Trypanosoma cruzi RNA-binding protein (TCDM_02352)

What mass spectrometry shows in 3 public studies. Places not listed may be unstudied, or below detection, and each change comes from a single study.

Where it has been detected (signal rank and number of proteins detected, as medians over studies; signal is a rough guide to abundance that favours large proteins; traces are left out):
• cultured cells	rank 580 of 3200 (3 studies, 490 to 1100)
• cultured cells	rank 710 of 1900 (1 study)

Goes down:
• Trypanosoma cruzi Sylvio X10 metacyclic trypomastigotes purified from culture vs Trypanosoma cruzi Sylvio X10 epimastigotes from axenic culture; metacyclic trypomastigotes vs epimastigotes: 3.6x (n=4)
• Trypanosoma cruzi Sylvio X10 amastigotes purified from infected H9-C2 cardiomyocyte cultures vs Trypanosoma cruzi Sylvio X10 epimastigotes from axenic culture; amastigotes vs epimastigotes: 5x (n=4)
• Trypanosoma cruzi Sylvio X10 cell culture-derived trypomastigotes from infected H9-C2 cardiomyocyte cultures vs Trypanosoma cruzi Sylvio X10 epimastigotes from axenic culture; cell-derived trypomastigotes vs epimastigotes: 4.7x (n=4)